# Chlorocebus sabaeus ERP44 Endoplasmic reticulum protein 44

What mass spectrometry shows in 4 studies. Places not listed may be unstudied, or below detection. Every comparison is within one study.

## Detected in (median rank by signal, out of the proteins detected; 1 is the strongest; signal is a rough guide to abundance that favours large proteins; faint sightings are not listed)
- Vero E6 cells [no. 470 of 5100 (2 studies, 410 to 520)]
- Vero E6 cells (Chlorocebus sabaeus with Severe acute respiratory syndrome coronavirus 2) [no. 580 of 4400 (3 studies, 330 to 690)]
- COS-7 cells [no. 1300 of 7900 (1 study)]